Danio rerio rbm12bb (RNA binding motif protein 12B)

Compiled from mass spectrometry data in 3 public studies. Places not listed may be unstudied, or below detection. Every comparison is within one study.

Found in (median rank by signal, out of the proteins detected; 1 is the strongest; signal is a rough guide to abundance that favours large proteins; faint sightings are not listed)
* PAC2 cells; rank 1200 of 6400 (1 study)
* liver; rank 2900 of 5200 (1 study)
* sperm; rank 3200 of 4700 (1 study)